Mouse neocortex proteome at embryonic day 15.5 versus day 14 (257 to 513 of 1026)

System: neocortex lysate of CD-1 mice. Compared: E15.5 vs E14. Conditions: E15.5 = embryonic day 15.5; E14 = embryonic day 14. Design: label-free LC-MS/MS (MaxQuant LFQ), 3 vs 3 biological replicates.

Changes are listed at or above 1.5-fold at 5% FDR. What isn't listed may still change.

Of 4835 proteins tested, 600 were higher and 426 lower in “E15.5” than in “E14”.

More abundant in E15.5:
Magee2 [Q52KG3]: 2.7×, 3/3 agree, q=0.01; Vkorc1l1 [Q6TEK5]: 2.7×, 3/3 agree, q=0.01; Rhob [P62746]: 2.7×, 3/3 agree, q=0.0008; Slc1a3 [P56564]: 2.7×, 3/3 agree, q=0.01; Inpp4a [Q9EPW0]: 2.7×, 3/3 agree, q=0.003; Sh3gl2 [Q62420]: 2.7×, 3/3 agree, q=0.001; Dclk1 [Q9JLM8]: 2.7×, 3/3 agree, q=0.0004; Sfxn3 [Q91V61]: 2.7×, 3/3 agree, q=0.002.
Nagk [Q9QZ08]: 2.7×, 3/3 agree, q=0.001; Neurod2 [Q62414]: 2.7×, 3/3 agree, q=0.02; Kiaa1549 [Q68FD9]: 2.6×, 3/3 agree, q=0.007; Srcin1 [B1AQX9]: 2.6×, 3/3 agree, q=0.001; Ube2d1 [P61080]: 2.6×, 3/3 agree, q=0.03; Agpat4 [Q8K4X7]: 2.6×, 3/3 agree, q=0.008; Nfasc [Q810U3]: 2.6×, 3/3 agree, q=0.002; Smarca2 [Q6DIC0]: 2.6×, 3/3 agree, q=0.03.
Clcn3 [P51791]: 2.6×, 3/3 agree, q=0.001; Prkca [P20444]: 2.6×, 3/3 agree, q=0.01; Dgki [D3YWQ0]: 2.6×, 3/3 agree, q=0.005; Tnik [P83510]: 2.6×, 3/3 agree, q=0.001; Tmem132a [Q922P8]: 2.6×, 3/3 agree, q=0.02; Eno2 [P17183]: 2.6×, 3/3 agree, q=0.002; Stmn3 [O70166]: 2.6×, 3/3 agree, q=0.01; Stxbp1 [O08599]: 2.5×, 3/3 agree, q=0.0003.
Cadm3 [Q99N28]: 2.5×, 3/3 agree, q=0.001; Kalrn [A2CG49]: 2.5×, 3/3 agree, q=0.0006; Ppfia2 [Q8BSS9]: 2.5×, 3/3 agree, q=0.001; Ppm1e [Q80TL0]: 2.5×, 3/3 agree, q=0.002; Mpped1 [Q91ZG2]: 2.5×, 3/3 agree, q=0.003; Gnaq [P21279]: 2.5×, 3/3 agree, q=0.0004; Ehbp1 [Q69ZW3]: 2.5×, 3/3 agree, q=0.004; Map2 [P20357]: 2.5×, 3/3 agree, q=0.0005.
Dab2ip [Q3UHC7]: 2.5×, 3/3 agree, q=0.007; Syt7 [Q9R0N7]: 2.5×, 3/3 agree, q=0.006; Fam120c [Q8C3F2]: 2.5×, 3/3 agree, q=0.02; Phyhipl [Q8BGT8]: 2.5×, 3/3 agree, q=0.0008; Aldh1b1 [Q9CZS1]: 2.5×, 3/3 agree, q=0.01; Pip4k2a [O70172]: 2.5×, 3/3 agree, q=0.001; Rundc3a [O08576]: 2.5×, 3/3 agree, q=0.004; Pdxp [P60487]: 2.5×, 3/3 agree, q=0.0005.
Creld1 [Q91XD7]: 2.5×, 3/3 agree, q=0.001; Nol4 [P60954]: 2.5×, 3/3 agree, q=0.01; Camk2b [P28652]: 2.5×, 3/3 agree, q=0.0004; Wdr47 [Q8CGF6]: 2.5×, 3/3 agree, q=0.002; Nbea [Q9EPN1]: 2.5×, 3/3 agree, q=0.0008; Wdr13 [Q91V09]: 2.4×, 3/3 agree, q=0.005; Dgke [Q9R1C6]: 2.4×, 3/3 agree, q=0.001; Ppfia3 [P60469]: 2.4×, 3/3 agree, q=0.003.
Snx24 [Q9CRB0]: 2.4×, 2/2 agree, q=0.01; Gmip [Q6PGG2]: 2.4×, 3/3 agree, q=0.006; Atat1 [Q8K341]: 2.4×, 3/3 agree, q=0.0005; Khdrbs2 [Q9WU01]: 2.4×, 3/3 agree, q=0.0008; Lman2l [P59481]: 2.4×, 3/3 agree, q=0.005; Ptprz1 [B9EKR1]: 2.4×, 3/3 agree, q=0.001; Jup [Q02257]: 2.4×, 3/3 agree, q=0.004; Pigu [Q8K358]: 2.4×, 3/3 agree, q=0.04.
Add2 [Q9QYB8]: 2.4×, 3/3 agree, q=0.001; Tubb3 [Q9ERD7]: 2.4×, 3/3 agree, q=0.001; Fyn [P39688]: 2.4×, 3/3 agree, q=0.007; Cltb [Q6IRU5]: 2.4×, 3/3 agree, q=0.03; Rab35 [Q6PHN9]: 2.4×, 3/3 agree, q=0.004; Gdap1l1 [Q8VE33]: 2.4×, 3/3 agree, q=0.008; Mturn [Q8CGA4]: 2.4×, 3/3 agree, q=0.0008; Srbd1 [Q497V5]: 2.4×, 3/3 agree, q=0.007.
Robo2 [Q7TPD3]: 2.4×, 3/3 agree, q=0.03; Ss18l1 [Q8BW22]: 2.4×, 3/3 agree, q=0.01; Bdh1 [Q80XN0]: 2.4×, 3/3 agree, q=0.003; Rps6ka5 [Q8C050]: 2.4×, 3/3 agree, q=0.0006; Dnm3 [Q8BZ98]: 2.4×, 3/3 agree, q=0.0004; Pik3r1 [P26450]: 2.3×, 3/3 agree, q=0.001; Hk1 [P17710]: 2.3×, 3/3 agree, q=0.0004; Trim9 [Q8C7M3]: 2.3×, 3/3 agree, q=0.01.
Trp53i11 [Q4QQM4]: 2.3×, 3/3 agree, q=0.01; Me1 [P06801]: 2.3×, 3/3 agree, q=0.01; Trim3 [Q9R1R2]: 2.3×, 3/3 agree, q=0.01; Psd2 [Q6P1I6]: 2.3×, 3/3 agree, q=0.001; Gdpd1 [Q9CRY7]: 2.3×, 3/3 agree, q=0.001; Hsdl1 [Q8BTX9]: 2.3×, 3/3 agree, q=0.004; Tecr [Q9CY27]: 2.3×, 3/3 agree, q=0.02; Scaper [B2RXS3]: 2.3×, 3/3 agree, q=0.005.
Nova2 [A0A1W2P872]: 2.3×, 3/3 agree, q=0.0004; Srpra [Q9DBG7]: 2.3×, 3/3 agree, q=0.02; Rtn1 [Q8K0T0]: 2.3×, 3/3 agree, q=0.03; Atp8a1 [P70704]: 2.3×, 3/3 agree, q=0.006; Amph [Q7TQF7]: 2.3×, 3/3 agree, q=0.003; Lrp8 [Q924X6]: 2.3×, 3/3 agree, q=0.005; Dcx [O88809]: 2.3×, 3/3 agree, q=0.01; Trio [Q0KL02]: 2.3×, 3/3 agree, q=0.001.
Dmxl2 [Q8BPN8]: 2.3×, 3/3 agree, q=0.003; Tmco1 [Q921L3]: 2.2×, 3/3 agree, q=0.02; Fbxw9 [F8VPX2]: 2.2×, 3/3 agree, q=0.004; Agap1 [Q8BXK8]: 2.2×, 3/3 agree, q=0.002; Synj1 [Q8CHC4]: 2.2×, 3/3 agree, q=0.004; Ncln [Q8VCM8]: 2.2×, 3/3 agree, q=0.004; Mapre3 [D3Z6G3]: 2.2×, 3/3 agree, q=0.01; Mast1 [Q9R1L5]: 2.2×, 3/3 agree, q=0.003.
Homer1 [Q9Z2Y3]: 2.2×, 3/3 agree, q=0.002; Tm9sf4 [Q8BH24]: 2.2×, 3/3 agree, q=0.007; Adgrl1 [H7BX15]: 2.2×, 3/3 agree, q=0.002; Fmnl2 [A2APV2]: 2.2×, 3/3 agree, q=0.001; Lrrc4b [P0C192]: 2.2×, 3/3 agree, q=0.004; Abr [Q5SSL4]: 2.2×, 3/3 agree, q=0.001; Prkar2b [P31324]: 2.2×, 3/3 agree, q=0.001; Pgrmc2 [Q80UU9]: 2.2×, 3/3 agree, q=0.007.
Brox [Q8K2Q7]: 2.2×, 3/3 agree, q=0.005; Coro1a [O89053]: 2.2×, 3/3 agree, q=0.02; Por [P37040]: 2.2×, 3/3 agree, q=0.001; Basp1 [Q91XV3]: 2.2×, 3/3 agree, q=0.02; Gpd1l [Q3ULJ0]: 2.2×, 3/3 agree, q=0.003; Chmp2a [Q9DB34]: 2.2×, 3/3 agree, q=0.01; Agap3 [Q8VHH5]: 2.2×, 3/3 agree, q=0.001; Osbpl8 [B9EJ86]: 2.2×, 3/3 agree, q=0.001.
Gstm7 [Q80W21]: 2.2×, 3/3 agree, q=0.01; Cacna2d1 [O08532]: 2.2×, 3/3 agree, q=0.001; Triobp [Q99KW3]: 2.2×, 3/3 agree, q=0.002; Reep2 [Q8VCD6]: 2.2×, 2/2 agree, q=0.04; Cttnbp2 [B9EJA2]: 2.2×, 3/3 agree, q=0.0008; Nenf [Q9CQ45]: 2.1×, 3/3 agree, q=0.001; Zbtb18 [Q9WUK6]: 2.1×, 3/3 agree, q=0.01; Ank2 [S4R2F3]: 2.1×, 3/3 agree, q=0.006.
Atp5if1 [O35143]: 2.1×, 3/3 agree, q=0.02; Mras [O08989]: 2.1×, 3/3 agree, q=0.004; Nlgn3 [Q8BYM5]: 2.1×, 3/3 agree, q=0.003; Lmo3 [Q8BZL8]: 2.1×, 3/3 agree, q=0.006; Opa3 [Q505D7]: 2.1×, 3/3 agree, q=0.04; Fhip1b [Q3U2I3]: 2.1×, 3/3 agree, q=0.02; Ccdc88a [Q5SNZ0]: 2.1×, 3/3 agree, q=0.001; Glrx [Q9QUH0]: 2.1×, 3/3 agree, q=0.002.

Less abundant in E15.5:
Rpl27 [P61358]: 2.1×, 3/3 agree, q=0.005; Rpl28 [P41105]: 2.1×, 3/3 agree, q=0.0008; Dpf2 [Q61103]: 2.1×, 3/3 agree, q=0.02; Ncapd2 [Q8K2Z4]: 2.1×, 3/3 agree, q=0.0005; Msi1 [Q61474]: 2.1×, 3/3 agree, q=0.001; Rif1 [Q6PR54]: 2.1×, 2/2 agree, q=0.01; Arpc1b [Q9WV32]: 2.1×, 3/3 agree, q=0.005; Pold3 [Q9EQ28]: 2.1×, 3/3 agree, q=0.003; Nifk [Q91VE6]: 2.1×, 3/3 agree, q=0.003; Dtymk [P97930]: 2.1×, 3/3 agree, q=0.01; Igf2bp1 [O88477]: 2.1×, 3/3 agree, q=0.0007; Kdm3a [Q6PCM1]: 2.1×, 3/3 agree, q=0.005; Afp [P02772]: 2.1×, 3/3 agree, q=0.005; Mdc1 [Q5PSV9]: 2.1×, 3/3 agree, q=0.004; Mcm7 [Q61881]: 2.1×, 3/3 agree, q=0.0008; Sin3a [Q60520]: 2.1×, 3/3 agree, q=0.004; Mcm3 [P25206]: 2.1×, 3/3 agree, q=0.001; Cdk4 [P30285]: 2.1×, 3/3 agree, q=0.002; Grsf1 [Q8C5Q4]: 2.1×, 3/3 agree, q=0.01; Cip2a [Q8BWY9]: 2.1×, 3/3 agree, q=0.008; Ltn1 [Q6A009]: 2.1×, 3/3 agree, q=0.03; Ide [Q9JHR7]: 2.1×, 3/3 agree, q=0.001; Pbk [Q9JJ78]: 2×, 3/3 agree, q=0.001.
Pmf1 [Q9CPV5]: 2×, 3/3 agree, q=0.005; Ppp1r2 [Q9DCL8]: 2×, 3/3 agree, q=0.03; Prim2 [P33610]: 2×, 3/3 agree, q=0.007; Tpx2 [A2APB8]: 2×, 3/3 agree, q=0.008; Tjp1 [P39447]: 2×, 3/3 agree, q=0.003; Mcm5 [P49718]: 2×, 3/3 agree, q=0.001; Rps13 [P62301]: 2×, 3/3 agree, q=0.0005; Igf2bp2 [Q5SF07]: 2×, 3/3 agree, q=0.01; Nck1 [Q99M51]: 2×, 2/2 agree, q=0.04; Rsl24d1 [Q99L28]: 2×, 2/2 agree, q=0.02; Racgap1 [Q9WVM1]: 2×, 2/2 agree, q=0.01; Kntc1 [Q8C3Y4]: 2×, 3/3 agree, q=0.02; Tpm4 [Q6IRU2]: 2×, 3/3 agree, q=0.04; Eps15 [P42567]: 2×, 3/3 agree, q=0.002; Tcf12 [Q61286]: 2×, 2/2 agree, q=0.04; Tbp/Tbpl2 [P29037]: 2×, 2/2 agree, q=0.05; Iqgap1 [Q9JKF1]: 2×, 3/3 agree, q=0.02; Ca2 [P00920]: 2×, 3/3 agree, q=0.005; Tpm1 [Q8BP43]: 2×, 3/3 agree, q=0.01; Ptk7 [Q8BKG3]: 2×, 3/3 agree, q=0.01; Cdkn1c [P49919]: 2×, 3/3 agree, q=0.02; Zyx [Q62523]: 2×, 3/3 agree, q=0.003; Crabp1 [P62965]: 2×, 3/3 agree, q=0.03.
Nudt5 [Q9JKX6]: 2×, 3/3 agree, q=0.005; Pkn2 [Q8BWW9]: 2×, 3/3 agree, q=0.002; Wdr35 [Q8BND3]: 2×, 2/2 agree, q=0.01; Nedd4 [P46935]: 2×, 3/3 agree, q=0.002; Gins1 [Q9CZ15]: 2×, 3/3 agree, q=0.007; Rpusd2 [Q149F1]: 2×, 2/2 agree, q=0.04; Rpl26 [P61255]: 1.9×, 3/3 agree, q=0.005; Rps9 [Q6ZWN5]: 1.9×, 3/3 agree, q=0.0005; Gins4 [Q99LZ3]: 1.9×, 3/3 agree, q=0.006; Gpc4 [P51655]: 1.9×, 3/3 agree, q=0.004; Dnmt1 [P13864]: 1.9×, 3/3 agree, q=0.01; Swap70 [Q6A028]: 1.9×, 3/3 agree, q=0.003; Cebpz [P53569]: 1.9×, 3/3 agree, q=0.006; Ap3b1 [Q9Z1T1]: 1.9×, 3/3 agree, q=0.001; Ccnd2 [P30280]: 1.9×, 3/3 agree, q=0.05; Myl12a [Q6ZWQ9]: 1.9×, 3/3 agree, q=0.01; Rnaseh2b [Q80ZV0]: 1.9×, 3/3 agree, q=0.01; Prim1 [P20664]: 1.9×, 3/3 agree, q=0.004; Samhd1 [Q60710]: 1.9×, 3/3 agree, q=0.002; Tmod3 [Q9JHJ0]: 1.9×, 3/3 agree, q=0.003; Myh9 [Q8VDD5]: 1.9×, 3/3 agree, q=0.0008; Rps26 [P62855]: 1.9×, 3/3 agree, q=0.02; Cald1 [Q8VCQ8]: 1.9×, 3/3 agree, q=0.005.
Fhl3 [Q9R059]: 1.9×, 3/3 agree, q=0.01; Dnajc9 [Q91WN1]: 1.9×, 3/3 agree, q=0.003; Chtf18 [Q8BIW9]: 1.9×, 3/3 agree, q=0.007; Dctpp1 [Q9QY93]: 1.9×, 3/3 agree, q=0.02; Gatad2a [Q8CHY6]: 1.9×, 3/3 agree, q=0.02; Mcm4 [P49717]: 1.9×, 3/3 agree, q=0.008; Pola1 [P33609]: 1.9×, 3/3 agree, q=0.008; Add3 [Q9QYB5]: 1.9×, 3/3 agree, q=0.01; Mrpl41 [Q9CQN7]: 1.9×, 3/3 agree, q=0.04; Jpt2 [Q6PGH2]: 1.9×, 3/3 agree, q=0.002; Supt16h [Q920B9]: 1.9×, 3/3 agree, q=0.003; Snx2 [Q9CWK8]: 1.9×, 3/3 agree, q=0.006; Pdcd4 [Q61823]: 1.9×, 3/3 agree, q=0.005; Rpl35 [Q6ZWV7]: 1.9×, 3/3 agree, q=0.02; Lamb1 [P02469]: 1.9×, 3/3 agree, q=0.02; Snrpa [Q62189]: 1.9×, 3/3 agree, q=0.009; Itgb1 [P09055]: 1.9×, 3/3 agree, q=0.02; Smarcc1 [P97496]: 1.8×, 3/3 agree, q=0.002; Dync2h1 [Q45VK7]: 1.8×, 3/3 agree, q=0.009; Tjp2 [Q9Z0U1]: 1.8×, 3/3 agree, q=0.002; Kif22 [Q3V300]: 1.8×, 2/2 agree, q=0.02; Vcam1 [P29533]: 1.8×, 2/2 agree, q=0.05; Txlna [Q6PAM1]: 1.8×, 3/3 agree, q=0.004.
Casp6 [O08738]: 1.8×, 3/3 agree, q=0.02; Rpl24 [Q8BP67]: 1.8×, 3/3 agree, q=0.01; Ezh2 [Q61188]: 1.8×, 3/3 agree, q=0.01; Polr2h [Q923G2]: 1.8×, 3/3 agree, q=0.01; Vcl [Q64727]: 1.8×, 3/3 agree, q=0.03; Appl2 [Q8K3G9]: 1.8×, 3/3 agree, q=0.02; Lrrc58 [Q3UGP9]: 1.8×, 3/3 agree, q=0.008; Nip7 [Q9CXK8]: 1.8×, 2/2 agree, q=0.02; Aamp [Q3TJ22]: 1.8×, 3/3 agree, q=0.02; Arhgap18 [Q8K0Q5]: 1.8×, 3/3 agree, q=0.03; Rpl18 [P35980]: 1.8×, 3/3 agree, q=0.003; Tbc1d4 [Q8BYJ6]: 1.8×, 3/3 agree, q=0.006; Agrn [A2ASQ1]: 1.8×, 3/3 agree, q=0.01; Prpsap1 [Q9D0M1]: 1.8×, 3/3 agree, q=0.02; Ppie [Q9QZH3]: 1.8×, 3/3 agree, q=0.01; Mapkapk2 [P49138]: 1.8×, 2/2 agree, q=0.02; Rbbp7 [Q60973]: 1.8×, 3/3 agree, q=0.04; Psme3 [P61290]: 1.8×, 3/3 agree, q=0.002; Far1 [Q922J9]: 1.8×, 3/3 agree, q=0.007; Xpo4 [Q9ESJ0]: 1.8×, 3/3 agree, q=0.02; Rpl23 [P62830]: 1.8×, 3/3 agree, q=0.003; Cluh [Q5SW19]: 1.8×, 3/3 agree, q=0.006; Ppp1r14a [Q91VC7]: 1.8×, 3/3 agree, q=0.02.
Larp7 [Q05CL8]: 1.8×, 3/3 agree, q=0.01; Nol10 [Q5RJG1]: 1.8×, 3/3 agree, q=0.04; Pitrm1 [Q8K411]: 1.8×, 3/3 agree, q=0.004; Qki [Q9QYS9]: 1.8×, 3/3 agree, q=0.002; Dnaaf5 [B9EJR8]: 1.8×, 3/3 agree, q=0.02; Pdlim5 [Q8CI51]: 1.8×, 3/3 agree, q=0.005; Ncapd3 [Q6ZQK0]: 1.8×, 3/3 agree, q=0.02; Wdr4 [Q9EP82]: 1.8×, 2/2 agree, q=0.02; Mlh1 [Q9JK91]: 1.8×, 3/3 agree, q=0.008; Ddx27 [Q921N6]: 1.8×, 3/3 agree, q=0.01; Paics [Q9DCL9]: 1.8×, 3/3 agree, q=0.0008; Rcor2 [Q8C796]: 1.8×, 3/3 agree, q=0.02; Pdlim1 [O70400]: 1.8×, 3/3 agree, q=0.008; Rpl13a [P19253]: 1.8×, 3/3 agree, q=0.005.